# PRELP Proline and arginine rich end leucine rich repeat protein in Equus caballus

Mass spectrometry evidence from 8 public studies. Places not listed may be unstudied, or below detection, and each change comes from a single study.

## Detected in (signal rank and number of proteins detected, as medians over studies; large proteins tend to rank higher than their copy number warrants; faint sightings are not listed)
- articular cartilage: no. 1 of 3000 (1 study)
- deep digital flexor tendon: no. 2 of 3900 (1 study)
- common digital extensor tendon: no. 3 of 3800 (1 study)
- superficial digital flexor tendon: no. 4 of 4600 (1 study)
- endometrium: no. 130 of 2000 (1 study)
- right atrium: no. 220 of 3900 (2 studies, 210 to 230)
- left atrium: no. 240 of 3100 (3 studies, 220 to 340)
- right ventricle: no. 300 of 4600 (1 study)
- dental pulp: no. 130 of 880 (1 study)
- synovial fluid: no. 190 of 670 (1 study)
- left ventricle: no. 730 of 3600 (2 studies, 610 to 840)